## Col13a1 (Collagen alpha-1(XIII) chain), Mus musculus

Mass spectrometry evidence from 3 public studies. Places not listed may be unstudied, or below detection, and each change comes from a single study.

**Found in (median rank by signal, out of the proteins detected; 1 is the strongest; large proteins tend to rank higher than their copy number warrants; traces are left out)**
full-grown oocytes | rank 2000 of 4200 (1 study)
cortical neurons | rank 3800 of 6900 (1 study)

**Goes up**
Suox knockout vs wild type, in liver of mice: 2.4x (n=5)

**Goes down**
4F mini-oocytes (day 21) vs in vivo fully grown oocytes, in oocyte-like cells (mini-oocytes) induced in culture from mouse embryonic stem cells vs fully grown oocytes collected from ovaries of mice: quantified only in In vivo oocytes (n=3)
8F mini-oocytes (day 21) vs in vivo fully grown oocytes, in oocyte-like cells (mini-oocytes) induced in culture from mouse embryonic stem cells vs fully grown oocytes collected from ovaries of mice: quantified only in In vivo oocytes (n=3)